Title: Protein composition of decellularized extracellular matrix made by a mouse spleen stromal cell line (rows 1–264 of 528)

A mouse spleen stromal cell line was grown in culture until it laid down its own extracellular matrix, and the cells were then removed to leave a matrix scaffold. Such scaffolds were made as supports for synthetic lymphoid organoids intended to replace lymph nodes. The remaining matrix was solubilized in strong chaotropic buffer and its proteins were identified and quantified by label-free mass spectrometry.

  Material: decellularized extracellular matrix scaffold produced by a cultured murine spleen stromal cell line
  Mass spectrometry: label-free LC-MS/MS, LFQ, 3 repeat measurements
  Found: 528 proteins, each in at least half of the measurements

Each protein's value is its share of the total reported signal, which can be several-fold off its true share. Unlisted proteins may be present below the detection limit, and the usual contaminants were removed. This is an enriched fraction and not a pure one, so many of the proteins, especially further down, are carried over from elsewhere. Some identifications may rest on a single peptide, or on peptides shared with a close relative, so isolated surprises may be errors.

1. Fn1 Fibronectin  20%, usual location: secreted and extracellular space
2. Vim Vimentin  14%, usual location: cytoplasm and cytoskeleton
3. Col6a3 Collagen, type VI, alpha 3  11%
4. H2ac20/Hist2h2aa1 Histone H2A type 2-C  5.7%, usual location: nucleus and chromosome
5. Hist1h2bp/H2bc12/H2bc3/… Histone H2B type 1-P  4.1%, usual location: nucleus and chromosome
6. Col6a1 Collagen alpha-1(VI) chain  2.5%, usual location: secreted and extracellular space
7. Actg1 Actin, cytoplasmic 2  2.5%, usual location: cytoplasm and cytoskeleton
8. Col6a2 Collagen alpha-2(VI) chain  2.4%, usual location: secreted and extracellular space
9. Loxl1 Lysyl oxidase homolog 1  2.2%, usual location: secreted and extracellular space
10. Lmna Prelamin-A/C  2.2%, usual location: nucleus and nucleoplasm
11. Gapdh Glyceraldehyde-3-phosphate dehydrogenase  1.8%, usual location: cytoplasm and cytosol
12. Col1a1 Collagen alpha-1(I) chain  1.3%, usual location: secreted and extracellular space
13. Atp5f1b ATP synthase F(1) complex catalytic subunit beta, mitochondrial  1%, usual location: mitochondrion
14. Vdac1 Non-selective voltage-gated ion channel VDAC1  0.98%, usual location: mitochondrion and cell membrane
15. Serpinh1 Serpin H1  0.86%, usual location: endoplasmic reticulum
16. Col5a1 Collagen alpha-1(V) chain  0.83%, usual location: secreted and extracellular space
17. Myh9 Myosin-9  0.76%, usual location: cytoplasm and cytoskeleton
18. Col1a2 Collagen alpha-2(I) chain  0.73%, usual location: secreted and extracellular space
19. H4c1 Histone H4  0.62%, usual location: nucleus and chromosome
20. H3c2 Histone H3.2  0.57%, usual location: nucleus and chromosome
21. Atp5f1a ATP synthase F(1) complex subunit alpha, mitochondrial  0.56%, usual location: mitochondrion and cell membrane
22. Banf1 Barrier-to-autointegration factor  0.53%, usual location: nucleus and chromosome
23. Hspd1 60 kDa heat shock protein, mitochondrial  0.5%, usual location: mitochondrion
24. Hspg2 Basement membrane-specific heparan sulfate proteoglycan core protein  0.49%
25. Hspa8 Heat shock cognate 71 kDa protein  0.48%, usual location: cytoplasm and melanosome
26. Col3a1 Collagen alpha-1(III) chain  0.48%, usual location: secreted and extracellular space
27. Mvp Major vault protein  0.46%, usual location: cytoplasm and nucleus
28. Ptbp1 Polypyrimidine tract-binding protein 1  0.44%, usual location: nucleus
29. Npm1 Nucleophosmin  0.43%, usual location: nucleus and nucleolus
30. Pgk1 Phosphoglycerate kinase 1  0.4%, usual location: cytoplasm and cytosol
31. Hsp90b1 Endoplasmin  0.4%, usual location: endoplasmic reticulum and sarcoplasmic reticulum lumen
32. Immt MICOS complex subunit Mic60  0.37%, usual location: mitochondrion
33. Eef1a1/Eef1a2 Elongation factor 1-alpha 1  0.37%, usual location: cytoplasm and nucleus
34. Rps7 Small ribosomal subunit protein eS7  0.36%, usual location: cytoplasm and cytoskeleton
35. Tubb4b/Tubb4a Tubulin beta-4B chain  0.32%, usual location: cytoplasm and cytoskeleton
36. Hspa5 Endoplasmic reticulum chaperone BiP  0.32%, usual location: endoplasmic reticulum and melanosome
37. Hsd17b10 3-hydroxyacyl-CoA dehydrogenase type-2  0.31%, usual location: mitochondrion
38. Prelp Prolargin  0.31%, usual location: secreted and extracellular space
39. Eno1 Alpha-enolase  0.31%, usual location: cytoplasm and cell membrane
40. Ckap4 Cytoskeleton-associated protein 4  0.3%, usual location: endoplasmic reticulum and cell membrane
41. Myl6 Myosin light polypeptide 6  0.3%
42. Cavin1 Caveolae-associated protein 1  0.28%, usual location: membrane and caveola
43. Phb2 Prohibitin-2  0.27%, usual location: mitochondrion and cytoplasm
44. H3c1 Histone H3.1  0.26%, usual location: nucleus and chromosome
45. Hnrnpc Heterogeneous nuclear ribonucleoproteins C1/C2  0.26%, usual location: nucleus
46. Ncl Nucleolin  0.26%, usual location: nucleus and nucleolus
47. Hnrnpa3 Heterogeneous nuclear ribonucleoprotein A3  0.25%, usual location: nucleus
48. Phb1 Prohibitin 1  0.24%, usual location: mitochondrion and nucleus
49. Tubb5 Tubulin beta-5 chain  0.23%, usual location: cytoplasm and cytoskeleton
50. Tpm2 Tropomyosin beta chain  0.22%, usual location: cytoplasm and cytoskeleton
51. Vdac2 Non-selective voltage-gated ion channel VDAC2  0.21%, usual location: mitochondrion and membrane
52. Chchd3 MICOS complex subunit Mic19  0.21%, usual location: mitochondrion and cytoplasm
53. Sfpq Splicing factor, proline- and glutamine-rich  0.21%, usual location: nucleus and cytoplasm
54. Hnrnpa2b1 Heterogeneous nuclear ribonucleoproteins A2/B1  0.21%, usual location: nucleus and nucleoplasm
55. Cav1 Caveolin-1  0.2%, usual location: Golgi and cell membrane
56. Hnrnph1 Heterogeneous nuclear ribonucleoprotein H  0.2%, usual location: nucleus and nucleoplasm
57. Ppia Peptidyl-prolyl cis-trans isomerase A  0.19%, usual location: cytoplasm and secreted
58. S100a4 Protein S100-A4  0.19%, usual location: secreted and nucleus
59. Pkm Pyruvate kinase PKM  0.19%, usual location: cytoplasm and nucleus
60. Hnrnpa0 Heterogeneous nuclear ribonucleoprotein A0  0.19%, usual location: nucleus
61. H2az2/H2az1 Histone H2A.V  0.18%, usual location: nucleus and chromosome
62. Lmnb1 Lamin-B1  0.18%, usual location: nucleus
63. Nono Non-POU domain-containing octamer-binding protein  0.18%, usual location: nucleus and nucleolus
64. Myh10 Myosin-10  0.17%, usual location: cell projection and lamellipodium
65. Plec Plectin  0.17%, usual location: cytoplasm and cytoskeleton
66. Hnrnpm Heterogeneous nuclear ribonucleoprotein M  0.16%, usual location: nucleus
67. Clu Clusterin  0.16%, usual location: secreted and nucleus
68. Dpt Dermatopontin  0.16%, usual location: secreted and extracellular space
69. Tuba1b/Tuba1a/Tuba1c/… Tubulin alpha-1B chain  0.15%, usual location: cytoplasm and cytoskeleton
70. Ahnak AHNAK nucleoprotein (desmoyokin)  0.15%
71. Hsp90ab1 Heat shock protein HSP 90-beta  0.15%, usual location: cytoplasm and melanosome
72. H2aj/Hist1h2ap/Hist1h2ao/… Histone H2A.J  0.14%, usual location: nucleus and chromosome
73. Tinagl1 Tubulointerstitial nephritis antigen-like  0.13%, usual location: secreted
74. Emilin1 EMILIN-1  0.13%, usual location: secreted and extracellular space
75. Col5a3 Collagen type V alpha 3 chain  0.12%
76. Pdia3 Protein disulfide-isomerase A3  0.12%, usual location: endoplasmic reticulum and melanosome
77. Lox Protein-lysine 6-oxidase  0.12%, usual location: secreted and extracellular space
78. Tmod3 Tropomodulin-3  0.11%, usual location: cytoplasm and cytoskeleton
79. Tpi1 Triosephosphate isomerase  0.11%, usual location: cytoplasm
80. Lgals1 Galectin-1  0.11%, usual location: secreted and extracellular space
81. Hnrnpk Heterogeneous nuclear ribonucleoprotein K  0.11%, usual location: cytoplasm and nucleus
82. Etfa Electron transfer flavoprotein subunit alpha, mitochondrial  0.11%, usual location: mitochondrion
83. Cfl1 Cofilin-1  0.1%, usual location: nucleus and cytoplasm
84. Rps3 Small ribosomal subunit protein uS3  0.1%, usual location: cytoplasm and nucleus
85. Col5a2 Collagen alpha-2(V) chain  0.1%, usual location: secreted and extracellular space
86. Tgm2 Protein-glutamine gamma-glutamyltransferase 2  0.094%, usual location: cytoplasm and cytosol
87. Hnrnpa1 Heterogeneous nuclear ribonucleoprotein A1  0.093%, usual location: nucleus and cytoplasm
88. Cox5a Cytochrome c oxidase subunit 5A, mitochondrial  0.089%, usual location: mitochondrion
89. Vdac3 Non-selective voltage-gated ion channel VDAC3  0.086%, usual location: mitochondrion and membrane
90. Aqp1 Aquaporin-1  0.084%, usual location: cell membrane
91. Pgam1 Phosphoglycerate mutase 1  0.084%
92. Tnc Tenascin  0.081%, usual location: secreted and extracellular space
93. Srsf3 Serine/arginine-rich splicing factor 3  0.078%, usual location: nucleus and cytoplasm
94. Rbmxl1/Rbmx RNA binding motif protein, X-linked-like-1  0.078%, usual location: nucleus
95. Crabp1 Cellular retinoic acid-binding protein 1  0.077%, usual location: cytoplasm
96. Atp5f1c ATP synthase F(1) complex subunit gamma, mitochondrial  0.073%, usual location: mitochondrion
97. Rps10 Small ribosomal subunit protein eS10  0.072%, usual location: cytoplasm and nucleus
98. Ccn5 CCN family member 5  0.071%, usual location: secreted
99. Lmnb2 Lamin-B2  0.071%, usual location: nucleus
100. Sptan1 Spectrin alpha chain, non-erythrocytic 1  0.07%, usual location: cytoplasm and cytoskeleton
101. P4hb Protein disulfide-isomerase  0.07%, usual location: endoplasmic reticulum and melanosome
102. Gsn Gelsolin  0.068%, usual location: cytoplasm and cytoskeleton
103. Flna Filamin-A  0.068%, usual location: cytoplasm and cell cortex
104. Efemp1 EGF-containing fibulin-like extracellular matrix protein 1  0.068%, usual location: secreted and extracellular space
105. Calr Calreticulin  0.068%, usual location: endoplasmic reticulum and cytoplasm
106. Rps18 Small ribosomal subunit protein uS13  0.065%, usual location: cytoplasm
107. Hspa9 Stress-70 protein, mitochondrial  0.065%, usual location: mitochondrion and nucleus
108. Tpm4 Tropomyosin alpha-4 chain  0.064%, usual location: cytoplasm and cytoskeleton
109. Actc1/Acta1 Actin, alpha cardiac muscle 1  0.063%, usual location: cytoplasm and cytoskeleton
110. Rpsa Small ribosomal subunit protein uS2  0.063%, usual location: cell membrane and cytoplasm
111. Pfn1 Profilin-1  0.063%, usual location: cytoplasm and cytoskeleton
112. Rpl38 Large ribosomal subunit protein eL38  0.062%, usual location: cytoplasm
113. Emilin2 EMILIN-2  0.059%, usual location: secreted and extracellular space
114. Prdx1 Peroxiredoxin-1  0.059%, usual location: cytoplasm
115. Mfge8 Lactadherin  0.058%, usual location: membrane and secreted
116. Septin2 Septin-2  0.057%, usual location: cytoplasm and cytoskeleton
117. Rab11b Ras-related protein Rab-11B  0.057%, usual location: recycling endosome membrane and cytoplasmic vesicle
118. Fbln2 Fibulin-2  0.056%, usual location: secreted and extracellular space
119. Rps8 Small ribosomal subunit protein eS8  0.056%, usual location: cytoplasm and membrane
120. Eef1d Elongation factor 1-delta  0.056%, usual location: nucleus
121. Fbl rRNA 2'-O-methyltransferase fibrillarin  0.055%, usual location: nucleus and nucleolus
122. Uba52/Rps27a/Ubb/… Ubiquitin-ribosomal protein eL40 fusion protein  0.054%, usual location: cytoplasm and nucleus
123. Ran GTP-binding nuclear protein Ran  0.054%, usual location: nucleus and cytoplasm
124. Ddx5 Probable ATP-dependent RNA helicase DDX5  0.054%, usual location: nucleus and nucleolus
125. Rpl23a Large ribosomal subunit protein uL23  0.053%, usual location: cytoplasm and nucleus
126. Anxa2 Annexin A2  0.052%, usual location: secreted and extracellular space
127. Capza2 F-actin-capping protein subunit alpha-2  0.047%
128. Flot1 Flotillin-1  0.047%, usual location: cell membrane and endosome
129. Rplp2 Large ribosomal subunit protein P2  0.045%
130. Myl12a Myosin, light chain 12A, regulatory, non-sarcomeric  0.045%
131. Cct2 T-complex protein 1 subunit beta  0.044%, usual location: cytoplasm
132. Gm15127 Predicted gene 15127  0.044%
133. Eif4a1/Eif4a2 Eukaryotic initiation factor 4A-I  0.043%, usual location: cytoplasm and perinuclear region
134. Samm50 Sorting and assembly machinery component 50 homolog  0.043%, usual location: mitochondrion and cytoplasm
135. Ywhaz 14-3-3 protein zeta/delta  0.043%, usual location: cytoplasm and melanosome
136. Rab6a/Rab6b Ras-related protein Rab-6A  0.042%, usual location: Golgi and cytoplasmic vesicle
137. Rps19 Small ribosomal subunit protein eS19  0.041%, usual location: cytoplasm and nucleus
138. Rpn2 Dolichyl-diphosphooligosaccharide--protein glycosyltransferase subunit 2  0.04%, usual location: endoplasmic reticulum
139. Chchd6 MICOS complex subunit Mic25  0.04%, usual location: mitochondrion
140. Uqcrc2 Cytochrome b-c1 complex subunit 2, mitochondrial  0.04%, usual location: mitochondrion
141. Tmpo Lamina-associated polypeptide 2, isoforms beta/delta/epsilon/gamma  0.04%, usual location: nucleus and chromosome
142. Tardbp TAR DNA-binding protein 43  0.038%, usual location: nucleus and cytoplasm
143. Mtap S-methyl-5'-thioadenosine phosphorylase  0.038%, usual location: cytoplasm and nucleus
144. Glud1 Glutamate dehydrogenase 1, mitochondrial  0.037%, usual location: mitochondrion and endoplasmic reticulum
145. Arf1/Arf3/Arf2/… ADP-ribosylation factor 1  0.036%, usual location: Golgi and synapse
146. Rpl22 Large ribosomal subunit protein eL22  0.036%, usual location: cytoplasm
147. Rpl30 Large ribosomal subunit protein eL30  0.036%, usual location: cytoplasm
148. Rps24 Small ribosomal subunit protein eS24  0.036%, usual location: cytoplasm and nucleus
149. Canx Calnexin  0.036%, usual location: endoplasmic reticulum and mitochondrion
150. Sun2 SUN domain-containing protein 2  0.036%, usual location: nucleus and endosome membrane
151. Postn Periostin  0.036%, usual location: Golgi and secreted
152. Rpl23 Large ribosomal subunit protein uL14  0.035%, usual location: cytoplasm
153. Hyou1 Hypoxia up-regulated protein 1  0.035%, usual location: endoplasmic reticulum
154. Rack1 Small ribosomal subunit protein RACK1  0.035%, usual location: cell membrane and cytoplasm
155. Mif Macrophage migration inhibitory factor  0.035%, usual location: secreted and cytoplasm
156. Rpl3 Large ribosomal subunit protein uL3  0.035%, usual location: nucleus and nucleolus
157. Rpl12 Large ribosomal subunit protein uL11  0.034%, usual location: cytoplasm
158. Hnrnpu Heterogeneous nuclear ribonucleoprotein U  0.034%, usual location: nucleus and chromosome
159. Etfb Electron transfer flavoprotein subunit beta  0.034%, usual location: mitochondrion
160. Hnrnpl Heterogeneous nuclear ribonucleoprotein L  0.032%, usual location: nucleus and nucleoplasm
161. H1-3 Histone H1.3  0.031%, usual location: nucleus and chromosome
162. Raly RNA-binding protein Raly  0.031%, usual location: nucleus
163. Hsp90aa1 Heat shock protein HSP 90-alpha  0.031%, usual location: nucleus and cytoplasm
164. Lgals3 Galectin-3  0.031%, usual location: cytoplasm and nucleus
165. Rplp0 Large ribosomal subunit protein uL10  0.031%, usual location: nucleus and cytoplasm
166. Matr3 Matrin-3  0.029%, usual location: nucleus
167. Ndufa4 Cytochrome c oxidase subunit NDUFA4  0.029%, usual location: mitochondrion
168. Capzb F-actin-capping protein subunit beta  0.029%, usual location: cytoplasm and cytoskeleton
169. Rbm14 RNA-binding protein 14  0.029%, usual location: nucleus and nucleolus
170. Rps3a Small ribosomal subunit protein eS1  0.029%, usual location: cytoplasm and nucleus
171. Septin7 Septin-7  0.029%, usual location: cytoplasm and chromosome
172. Adamtsl4 ADAMTS-like protein 4  0.029%, usual location: secreted and extracellular space
173. Acat1 Acetyl-CoA acetyltransferase, mitochondrial  0.028%, usual location: mitochondrion
174. Ssbp1 Single-stranded DNA-binding protein, mitochondrial  0.028%, usual location: mitochondrion
175. Atp5po ATP synthase peripheral stalk subunit OSCP, mitochondrial  0.028%, usual location: mitochondrion
176. Smc3 Structural maintenance of chromosomes protein 3  0.028%, usual location: nucleus and chromosome
177. Stom Stomatin  0.028%, usual location: cell membrane and cytoplasm
178. Rps15a Small ribosomal subunit protein uS8  0.028%, usual location: cytoplasm and nucleus
179. Tgfbi Transforming growth factor-beta-induced protein ig-h3  0.028%, usual location: secreted and extracellular space
180. Srsf1 Serine/arginine-rich splicing factor 1  0.027%, usual location: cytoplasm and nucleus
181. Septin9 Septin-9  0.027%, usual location: cytoplasm and cytoskeleton
182. Rpl7a Large ribosomal subunit protein eL8  0.027%, usual location: cytoplasm
183. Dlst Dihydrolipoyllysine-residue succinyltransferase component of 2-oxoglutarate dehydrogenase complex, mitochondrial  0.027%, usual location: mitochondrion and nucleus
184. Rps14 Small ribosomal subunit protein uS11  0.026%, usual location: cytoplasm and nucleus
185. Ifi202 Interferon-activable protein 202  0.026%, usual location: cytoplasm and nucleus
186. Rpl32 Large ribosomal subunit protein eL32  0.026%, usual location: cytoplasm
187. Psmc4 26S proteasome regulatory subunit 6B  0.026%, usual location: cytoplasm and nucleus
188. Tcp1 T-complex protein 1 subunit alpha  0.026%, usual location: cytoplasm and cytosol
189. Rpl11 Large ribosomal subunit protein uL5  0.025%, usual location: nucleus and nucleolus
190. Rpl6 Large ribosomal subunit protein eL6  0.025%, usual location: cytoplasm and cytosol
191. Cyb5a Cytochrome b5  0.024%, usual location: endoplasmic reticulum and microsome membrane
192. Idh2 Isocitrate dehydrogenase [NADP], mitochondrial  0.024%, usual location: mitochondrion
193. Eif4a3 Eukaryotic initiation factor 4A-III  0.024%, usual location: nucleus and cytoplasm
194. Flot2 Flotillin-2  0.024%, usual location: cell membrane and membrane
195. Chmp4b Charged multivesicular body protein 4b  0.024%, usual location: cytoplasm and cytosol
196. Rpl9 Large ribosomal subunit protein uL6  0.024%, found in 2 of 3, usual location: cytoplasm
197. Aspn Asporin  0.024%, usual location: secreted and extracellular space
198. Hnrnpf Heterogeneous nuclear ribonucleoprotein F  0.024%, usual location: nucleus and nucleoplasm
199. Snu13 NHP2-like protein 1  0.023%, usual location: nucleus and nucleolus
200. Rps2 Small ribosomal subunit protein uS5  0.022%, usual location: cytoplasm and nucleus
201. Vcan Versican core protein  0.022%, usual location: secreted and extracellular space
202. H2-D1 H-2 class I histocompatibility antigen, D-B alpha chain  0.022%, usual location: membrane
203. Dtd2 D-aminoacyl-tRNA deacylase 2  0.022%, usual location: cytoplasm
204. Hnrnpd Heterogeneous nuclear ribonucleoprotein D0  0.022%, usual location: nucleus and cytoplasm
205. Rps12 Small ribosomal subunit protein eS12  0.021%, usual location: nucleus and nucleolus
206. Calu Calumenin  0.021%, usual location: endoplasmic reticulum and Golgi
207. Chtop Chromatin target of PRMT1 protein  0.021%, usual location: nucleus and nucleolus
208. Pcbp1 Poly(rC)-binding protein 1  0.02%, usual location: nucleus and cytoplasm
209. Eef2 Elongation factor 2  0.02%, usual location: cytoplasm and nucleus
210. Rps15 Small ribosomal subunit protein uS19  0.02%, usual location: cytoplasm
211. Hnrnpab Heterogeneous nuclear ribonucleoprotein A/B  0.02%, usual location: nucleus and cytoplasm
212. Ywhab 14-3-3 protein beta/alpha  0.02%, usual location: cytoplasm and melanosome
213. Lxn Latexin  0.02%, usual location: cytoplasm
214. Tpr Nucleoprotein TPR  0.019%, usual location: nucleus and nuclear pore complex
215. Cald1 Caldesmon 1  0.019%
216. Tmed9 Transmembrane emp24 domain-containing protein 9  0.019%, usual location: endoplasmic reticulum and Golgi
217. Col4a2 Collagen alpha-2(IV) chain  0.019%, usual location: secreted and extracellular space
218. Ndufb10 NADH dehydrogenase [ubiquinone] 1 beta subcomplex subunit 10  0.018%, usual location: mitochondrion
219. Ptges3 Prostaglandin E synthase 3  0.018%, usual location: cytoplasm
220. Cct5 T-complex protein 1 subunit epsilon  0.018%, usual location: cytoplasm and cytoskeleton
221. Rpl24 Large ribosomal subunit protein eL24  0.018%, usual location: cytoplasm
222. Rbfox2 RNA binding protein fox-1 homolog 2  0.018%, usual location: nucleus and cytoplasm
223. Tufm Elongation factor Tu, mitochondrial  0.017%, usual location: mitochondrion
224. Tra2b Transformer-2 protein homolog beta  0.017%, usual location: nucleus
225. Anp32b Acidic leucine-rich nuclear phosphoprotein 32 family member B  0.017%, usual location: nucleus
226. Ssr1 Translocon-associated protein subunit alpha  0.017%, found in 2 of 3, usual location: endoplasmic reticulum
227. Colec12 Collectin-12  0.017%, usual location: membrane
228. Atp5f1d ATP synthase F(1) complex subunit delta, mitochondrial  0.017%, found in 2 of 3, usual location: mitochondrion
229. Stoml2 Stomatin-like protein 2, mitochondrial  0.017%, usual location: cell membrane and mitochondrion
230. Ppib Peptidyl-prolyl cis-trans isomerase B  0.017%, usual location: endoplasmic reticulum and melanosome
231. Cct6a T-complex protein 1 subunit zeta  0.017%, usual location: cytoplasm
232. Rpl15 Large ribosomal subunit protein eL15  0.017%, usual location: cytoplasm
233. Rps4x Small ribosomal subunit protein eS4  0.017%, usual location: cytoplasm and nucleus
234. Neurl4 Neuralized-like protein 4  0.016%, usual location: cytoplasm and cytoskeleton
235. Dnaja2 DnaJ homolog subfamily A member 2  0.016%, usual location: membrane
236. Rps16 Small ribosomal subunit protein uS9  0.016%, usual location: cytoplasm and nucleus
237. Rab14 Ras-related protein Rab-14  0.016%, usual location: recycling endosome and early endosome membrane
238. Rps27l/Rps27 Small ribosomal subunit protein eS27-like  0.016%
239. Cox6a1 Cytochrome c oxidase subunit 6A1, mitochondrial  0.016%, usual location: mitochondrion
240. Rps20 Small ribosomal subunit protein uS10  0.016%, usual location: cytoplasm
241. Syncrip Heterogeneous nuclear ribonucleoprotein Q  0.016%, usual location: nucleus and nucleoplasm
242. Tagln2 Transgelin-2  0.016%
243. Rpl27 Large ribosomal subunit protein eL27  0.016%, usual location: cytoplasm and cytosol
244. Ssb Lupus La protein homolog  0.016%, usual location: nucleus
245. Rab5c/Rab5b Ras-related protein Rab-5C  0.015%, usual location: cell membrane and early endosome membrane
246. Rpl21 Large ribosomal subunit protein eL21  0.015%, found in 2 of 3, usual location: cytoplasm and cytosol
247. Rcn1 Reticulocalbin-1  0.015%, usual location: endoplasmic reticulum
248. Slc25a4 ADP/ATP translocase 1  0.015%, usual location: mitochondrion and membrane
249. Rsu1 Ras suppressor protein 1  0.015%
250. Ssr4 Translocon-associated protein subunit delta  0.015%, usual location: endoplasmic reticulum
251. RTRAF RNA transcription, translation and transport factor protein  0.014%, usual location: nucleus and cytoplasm
252. Snrpd2 Small nuclear ribonucleoprotein Sm D2  0.014%, usual location: cytoplasm and cytosol
253. Trim28 Transcription intermediary factor 1-beta  0.014%, usual location: nucleus
254. Tomm40 Mitochondrial import receptor subunit TOM40 homolog  0.014%, usual location: mitochondrion
255. Rpn1 Dolichyl-diphosphooligosaccharide--protein glycosyltransferase subunit 1  0.014%, usual location: endoplasmic reticulum
256. Rps6 Small ribosomal subunit protein eS6  0.014%, usual location: cytoplasm and nucleus
257. Rps5 Small ribosomal subunit protein uS7  0.014%, usual location: cytoplasm and nucleus
258. Col16a1 Collagen alpha-1(XVI) chain  0.014%, usual location: secreted and extracellular space
259. Ddx3x/D1Pas1 ATP-dependent RNA helicase DDX3X  0.014%, usual location: cell membrane and nucleus
260. Snrpd3 Small nuclear ribonucleoprotein Sm D3  0.014%, usual location: cytoplasm and cytosol
261. Rpl13 Large ribosomal subunit protein eL13  0.013%, usual location: cytoplasm
262. Clint1 Clathrin interactor 1  0.013%, usual location: cytoplasm and perinuclear region
263. Matn2 Matrilin-2  0.013%, usual location: secreted
264. Elavl1 ELAV-like protein 1  0.013%, usual location: cytoplasm and nucleus

Fibronectin and the three collagen VI chains dominate, together with collagens I, III and V, the collagen chaperone Serpin H1 and the cross-linking enzyme Loxl1, which is typical of matrix deposited by fibroblast-like stromal cells. Histones, vimentin, lamin A/C and mitochondrial proteins such as ATP synthase subunits and VDAC1 also rank high. These are cellular remnants that decellularization did not fully remove, so the list is not purely extracellular. The triplicates are technical repeats of one matrix preparation, not independent cultures.